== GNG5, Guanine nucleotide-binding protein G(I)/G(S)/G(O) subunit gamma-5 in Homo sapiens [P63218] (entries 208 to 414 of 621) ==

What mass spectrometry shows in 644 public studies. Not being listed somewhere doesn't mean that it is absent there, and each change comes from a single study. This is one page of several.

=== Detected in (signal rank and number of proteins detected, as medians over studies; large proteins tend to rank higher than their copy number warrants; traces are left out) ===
LNCaP AI cells; rank 2300 of 6700 (1 study)
dermal fibroblasts; rank 2200 of 5900 (3 studies, 610 to 3100)
bone marrow mesenchymal stromal cells; rank 2000 of 4800 (2 studies, 1600 to 2400)
LS180 cells; rank 3000 of 11000 (1 study)
H9 embryonic stem cells; rank 1900 of 4600 (1 study)
hepatocytes; rank 1900 of 4300 (6 studies, 650 to 2000)
HL-60 cells; rank 2200 of 5700 (3 studies, 1100 to 3800)
AML blasts; rank 2000 of 5000 (1 study)
HSC-6 cells; rank 1600 of 3200 (1 study)
iPSC-derived microglia; rank 1900 of 4300 (2 studies, 450 to 3300)
lung adenocarcinoma cells; rank 2400 of 7100 (2 studies, 1900 to 2900)
SUIT-2 cells; rank 1300 of 2100 (1 study)
HFF-1 cells (Homo sapiens with Monkeypox virus); rank 1600 of 3000 (1 study)
NT2-D1 cells; rank 2000 of 4800 (1 study)
SNU-C5 cells (Homo sapiens with Escherichia coli); rank 2800 of 9100 (1 study)
induced regulatory T cells; rank 1700 of 3500 (1 study)
HGEK-16 gingival keratinocytes (Homo sapiens with Aggregatibacter actinomycetemcomitans); rank 1700 of 3300 (1 study)
HT-29 cells; rank 2500 of 7500 (5 studies, 1700 to 3900)
olfactory bulb; rank 1700 of 3300 (1 study)
RKO cells; rank 2500 of 7300 (3 studies, 2400 to 2900)
SK-N-SH cells (Homo sapiens with West Nile virus); rank 1700 of 3200 (1 study)
DLD-1 cells; rank 2400 of 6600 (5 studies, 1400 to 3800)
A431 cells; rank 2000 of 4400 (3 studies, 990 to 2300)
SK-N-BE(2)-C cells; rank 2100 of 4700 (1 study)
bone marrow leukemic blasts; rank 1400 of 2200 (1 study)
skin organoid epidermis; rank 2500 of 7100 (1 study)
Burkitt lymphoma tumor; rank 2100 of 4900 (1 study)
dorsolateral prefrontal cortex; rank 1600 of 2800 (1 study)
peripheral blood mononuclear cells; rank 2400 of 6300 (3 studies, 310 to 3700)
cancer-associated fibroblasts; rank 2400 of 6400 (1 study)
SNU-C5 cells; rank 2800 of 8000 (1 study)
MRC-5 cells; rank 2400 of 5900 (1 study)
hepatocyte spheroids; rank 1900 of 3700 (1 study)
OE33 cells; rank 2300 of 5500 (1 study)
middle temporal gyrus; rank 1800 of 3200 (1 study)
SW1463 cells; rank 2900 of 8600 (1 study)
prefrontal cortex; rank 2900 of 8500 (1 study)
skull; rank 2200 of 5100 (1 study)
pancreatic duct-like organoids; rank 2300 of 5200 (2 studies, 2100 to 2400)
colorectal tumor; rank 2500 of 6100 (3 studies, 1000 to 3600)
proximal tubular epithelial cells; rank 2500 of 6400 (1 study)
SF188 cells; rank 1700 of 2800 (1 study)
KGN cells; rank 1900 of 3500 (1 study)
mesangial cells; rank 2600 of 6800 (1 study)
carotid artery; rank 1500 of 2200 (1 study)
LP-1 cells; rank 2900 of 8100 (1 study)
SH-SY5Y cells; rank 2800 of 7500 (9 studies, middle half 1600 to 3600)
HaCaT cells; rank 2500 of 5800 (5 studies, 1300 to 3100)
SK-N-SH cells (Homo sapiens with Severe acute respiratory syndrome coronavirus 2); rank 2200 of 4600 (1 study)
Huh7 cells (Homo sapiens with Severe acute respiratory syndrome coronavirus 2); rank 2500 of 5900 (2 studies, 2000 to 3000)
DKFZ-BT66 cells; rank 2500 of 5700 (1 study)
tear fluid; rank 1600 of 2500 (2 studies, 1100 to 2200)
ovarian clear cell carcinoma cells; rank 2600 of 6100 (1 study)
jejunal mucosa; rank 2600 of 6400 (1 study)
MOLT-4 cells; rank 2600 of 6100 (1 study)
thoracic aorta; rank 2700 of 6800 (1 study)
H441 cells; rank 2500 of 5500 (2 studies, 350 to 4600)
MelJuSo cells; rank 2400 of 5000 (2 studies, 2300 to 2400)
HEK293A cells; rank 2200 of 4400 (1 study)
BT-474 cells; rank 3000 of 8000 (2 studies, 2100 to 3900)
myoblasts (Homo sapiens with Zika virus); rank 1900 of 3300 (1 study)
kidney; rank 1800 of 2700 (2 studies, 1700 to 1900)
THP-1 macrophages (Homo sapiens with Vaccinia virus); rank 2900 of 7200 (1 study)
cortical organoids; rank 2400 of 4900 (1 study)
LS1034 cells; rank 3000 of 7900 (1 study)
myoblasts; rank 2000 of 3400 (1 study)
memory T cells; rank 2500 of 5500 (1 study)
glioma stem cells; rank 2900 of 7000 (3 studies, 750 to 5500)
CD4+CCR6+ T cells; rank 2400 of 5000 (1 study)
naive T cells; rank 2500 of 5400 (1 study)
activated CD4+ T cells; rank 2000 of 3400 (1 study)
QBI-293 cells; rank 2900 of 7000 (1 study)
SK-MEL-28 cells; rank 3600 of 11000 (1 study)
A673 cells; rank 2700 of 5900 (2 studies, 2500 to 2900)
substantia nigra; rank 2500 of 5200 (1 study)
endothelial cells; rank 2300 of 4300 (1 study)
MDA-MB-231 cells; rank 2700 of 5900 (13 studies, middle half 2000 to 3300)
acute myeloid leukemia cells; rank 2300 of 4300 (1 study)
HGEK-16 gingival keratinocytes (Homo sapiens with Aggregatibacter aphrophilus); rank 2000 of 3300 (1 study)
MRC-5 cells (Homo sapiens with Simian adenovirus Y25 with Severe acute respiratory syndrome coronavirus 2); rank 2700 of 5900 (1 study)
bone marrow mesenchymal progenitor cells; rank 2100 of 3500 (1 study)
HaCaT cells (Homo sapiens with Human alphaherpesvirus 1); rank 2700 of 5800 (1 study)
hippocampus; rank 2300 of 4100 (1 study)
CD34+ bone marrow cells; rank 2300 of 4100 (1 study)
bone marrow mesenchymal stem cells; rank 3000 of 7100 (1 study)
GAMG cells; rank 3000 of 7000 (2 studies, 2100 to 3900)
HepG2 cells; rank 3100 of 7400 (12 studies, middle half 1600 to 3700)
renal proximal tubular epithelial cells (Homo sapiens with BK polyomavirus); rank 2900 of 6400 (1 study)
neurons; rank 2700 of 5800 (1 study)
A2780 cells; rank 3100 of 7600 (2 studies, 2100 to 4200)
induced neurons; rank 3200 of 8000 (2 studies, 2200 to 4200)
tumor; rank 2800 of 6200 (1 study)
liver spheroids; rank 2800 of 5900 (1 study)
sensorimotor cortex; rank 2100 of 3200 (1 study)
cerebral cortex; rank 2200 of 3700 (3 studies, 1800 to 3700)
BT-20 cells; rank 3300 of 8100 (1 study)
premotor cortex; rank 2200 of 3700 (1 study)
MCF7 and T47D cells; rank 3200 of 7400 (1 study)
Ewing sarcoma xenograft tumors (Homo sapiens with Mus musculus); rank 2800 of 5600 (1 study)
HCCLM3 cells; rank 2800 of 5800 (1 study)
SK-N-SH cells (Homo sapiens with Japanese encephalitis virus); rank 2100 of 3200 (1 study)
WM239A cells; rank 3100 of 7200 (1 study)
DKFZ-BT40 cells; rank 2800 of 5600 (1 study)
A549 cells (Homo sapiens with Severe acute respiratory syndrome coronavirus 2); rank 2900 of 6000 (2 studies, 2500 to 3300)
KM12 cells; rank 3100 of 6700 (1 study)
tumor pericytes; rank 2800 of 5600 (1 study)
brain; rank 2600 of 4700 (3 studies, 2000 to 3000)
ABC-1 cells; rank 2200 of 3300 (1 study)
MEG-01 cells; rank 3300 of 7400 (1 study)
granulosa cells; rank 2200 of 3400 (1 study)
fibroblasts; rank 3200 of 7200 (2 studies, 2900 to 3600)
renal proximal tubular epithelial cells; rank 3000 of 6400 (1 study)
ovarian carcinoma; rank 2500 of 4400 (1 study)
colon mucosa; rank 2500 of 4200 (1 study)
cerebellum; rank 2300 of 3800 (1 study)
luminal progenitor cells; rank 2900 of 5800 (1 study)
HGEK-16 gingival keratinocytes; rank 2100 of 3100 (1 study)
P12-ICHIKAWA cells; rank 2200 of 3300 (1 study)
H460 cells; rank 3100 of 6500 (1 study)
HUVEC; rank 3700 of 8900 (2 studies, 2800 to 4600)
T47D cells; rank 3200 of 6900 (1 study)
exocrine pancreas; rank 3000 of 5800 (2 studies, 1800 to 4200)
RH36 cells; rank 2600 of 4300 (1 study)
kidney endothelial cells; rank 3600 of 8500 (1 study)
A549 cells (Homo sapiens with Influenza A virus); rank 3700 of 8800 (2 studies, 2800 to 4500)
coronary artery smooth muscle cells; rank 2500 of 4000 (1 study)
low-density neutrophils; rank 2300 of 3200 (1 study)
lung endothelial cells; rank 3700 of 8500 (1 study)
blood outgrowth endothelial cells; rank 3600 of 8300 (1 study)
LS174T cells; rank 3100 of 6000 (1 study)
1BR3-hTERT cells; rank 3500 of 7400 (1 study)
left ventricle; rank 3200 of 6100 (2 studies, 1800 to 4500)
honeycomb cyst airway; rank 2400 of 3500 (1 study)
Ishikawa cells; rank 3300 of 6800 (1 study)
EGI-1 cells; rank 3100 of 5800 (1 study)
iPS cells; rank 2700 of 4300 (3 studies, 720 to 2900)
293T cells (Homo sapiens with Severe acute respiratory syndrome coronavirus 2); rank 3600 of 7600 (1 study)
cholangiocytes; rank 3500 of 7500 (1 study)
A549 cells; rank 3400 of 6700 (14 studies, middle half 2700 to 3600)
stem cell-derived cerebral organoids; rank 3100 of 5600 (1 study)
cardiac endothelial cells; rank 3800 of 8400 (1 study)
pelvis; rank 3000 of 5400 (1 study)
fibroblasts (Homo sapiens with Human betaherpesvirus 5); rank 3400 of 6900 (1 study)
craniopharyngioma; rank 2500 of 3600 (1 study)
foreskin fibroblasts; rank 3000 of 5100 (2 studies, 1800 to 4200)
bone marrow plasma cells; rank 2900 of 4900 (2 studies, 2500 to 3300)
293T cells; rank 3600 of 7600 (1 study)
Calu-3 cells; rank 3600 of 7400 (1 study)
subcutaneous adipose tissue; rank 2600 of 3900 (2 studies, 1400 to 3900)
CuFi-5 cells; rank 2600 of 3700 (1 study)
temporal lobe; rank 2600 of 3800 (1 study)
urinary bladder; rank 2900 of 4600 (1 study)
aortic endothelial cells; rank 3900 of 8600 (1 study)
1321N1 cells; rank 4400 of 11000 (1 study)
giant cell tumor of bone cells; rank 3600 of 7000 (1 study)
SK-OV-3 cells; rank 3000 of 4800 (1 study)
jejunal enterocytes; rank 3400 of 6200 (1 study)
umbilical vein endothelial cells; rank 3300 of 5900 (3 studies, 3100 to 3500)
SNU-423 cells; rank 3600 of 6600 (1 study)
KG-1a cells; rank 3400 of 6000 (1 study)
OVCAR-3 cells; rank 4200 of 8700 (2 studies, 3700 to 4600)
D283 Med cells; rank 4400 of 9600 (1 study)
brain endothelial cells; rank 4100 of 8500 (1 study)
KYSE-270 cells; rank 4100 of 8300 (1 study)
K029A cells; rank 3600 of 6300 (1 study)
osteosarcoma cells; rank 3800 of 7100 (1 study)
carotid atherosclerotic plaque; rank 3000 of 4400 (1 study)
breast; rank 3700 of 6600 (2 studies, 3400 to 4000)
hTERT RPE-1 cells; rank 3800 of 7100 (1 study)
RCC4 cells; rank 3600 of 6300 (1 study)
endothelial colony forming cells; rank 4200 of 8300 (1 study)
Caco-2 cells; rank 3900 of 7400 (1 study)
iPSC-derived neuronal cells; rank 4000 of 7600 (1 study)
pancreatic neuroendocrine neoplasm; rank 3800 of 7000 (1 study)
breast tumor; rank 3800 of 6700 (1 study)
sperm; rank 3800 of 6800 (2 studies, 2000 to 5700)
esophagus; rank 3600 of 6000 (1 study)
BT-549 cells; rank 3900 of 7000 (1 study)
T-REx-293 cells; rank 4400 of 8900 (1 study)
bladder cancer cell lines; rank 3300 of 4900 (1 study)
SU.86.86 cells; rank 4200 of 7900 (1 study)
A549 cells (Homo sapiens with Simian adenovirus Y25 with Severe acute respiratory syndrome coronavirus 2); rank 3800 of 6400 (1 study)
A375 cells; rank 3700 of 6100 (7 studies, 2200 to 4100)
HFFF-TERT fibroblasts; rank 4000 of 6900 (2 studies, 2500 to 5400)
osteoblasts; rank 4000 of 7100 (1 study)
Hep3B2.1-7 cells; rank 3900 of 6600 (1 study)
liver endothelial cells; rank 4400 of 8400 (1 study)
U-87 MG cells; rank 4200 of 7400 (1 study)
A549 cells (Homo sapiens with Human adenovirus C serotype 5); rank 3600 of 5600 (1 study)
EA.hy926 cells; rank 4300 of 7900 (2 studies, 2800 to 5800)
Calu-3 cells (Homo sapiens with Severe acute respiratory syndrome coronavirus 2); rank 4200 of 7400 (2 studies, 4000 to 4400)
Caco-2 cells (Homo sapiens with Severe acute respiratory syndrome coronavirus 2); rank 3600 of 5200 (3 studies, 3000 to 3800)
OV231 cells; rank 4200 of 7200 (1 study)
OECM-1 cells; rank 4100 of 6700 (1 study)
metastatic pancreatic ductal adenocarcinoma tumor; rank 4200 of 7000 (1 study)
HFFF-TERT fibroblasts (Homo sapiens with Vaccinia virus); rank 4200 of 6900 (2 studies, 3000 to 5400)
HFFF-TERT fibroblasts (Homo sapiens with Human betaherpesvirus 5); rank 4400 of 7800 (1 study)
iPSC-derived neural cells; rank 4600 of 8300 (1 study)
SaOS-2 cells; rank 4300 of 7000 (1 study)
SK-N-BE(2) cells (Homo sapiens with Human alphaherpesvirus 3); rank 3900 of 5600 (1 study)
COR-L24 cells; rank 4800 of 8500 (1 study)
intestinal organoid monolayers (Homo sapiens with microbial community); rank 4200 of 6300 (1 study)
kidney cortex; rank 4200 of 6200 (1 study)
synovial fibroblasts; rank 4100 of 6000 (1 study)
kidney tubular epithelial cells; rank 5100 of 9200 (1 study)
urothelial cells (Homo sapiens with BK polyomavirus); rank 4700 of 7500 (1 study)
A549-hACE2 cells; rank 4500 of 6700 (1 study)